Probable ATP-dependent RNA helicase DDX49 (Ddx49), Rattus norvegicus

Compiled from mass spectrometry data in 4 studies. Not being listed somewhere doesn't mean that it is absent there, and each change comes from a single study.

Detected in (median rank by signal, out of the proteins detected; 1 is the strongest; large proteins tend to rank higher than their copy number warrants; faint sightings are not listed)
* heart primordium; rank 3000 of 7200 (1 study)
* RCS cells; rank 2200 of 3400 (1 study)
* INS-1E cells; rank 4200 of 10000 (1 study)

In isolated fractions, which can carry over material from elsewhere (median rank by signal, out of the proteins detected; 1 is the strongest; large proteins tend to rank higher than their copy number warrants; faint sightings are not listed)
* INS-1E cells, nucleus; rank 1300 of 9300 (1 study)

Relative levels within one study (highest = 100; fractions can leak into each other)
* fractions of INS-1E cells: nucleus 100, membranes 19, whole 12, cytoplasm 2

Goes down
* thapsigargin 200 nM (16 h) vs untreated, in rat INS-1E insulinoma cells: 1.4x (n=2)
* thapsigargin 200 nM (24 h) vs untreated, in rat INS-1E insulinoma cells: 1.3x (n=2)
* Torin1 vs untreated, Fam134a knockout, in rat RCS chondrosarcoma cells: 1.9x (n=4)
* Torin1 vs untreated, Tex264 knockout, in rat RCS chondrosarcoma cells: 1.7x (n=4)

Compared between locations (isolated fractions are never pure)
* cytoplasm vs total lysate, in Rattus norvegicus INS-1E cells: 6.4x lower (n=3)
* nucleus vs total lysate, in Rattus norvegicus INS-1E cells: 7.3x higher (n=3)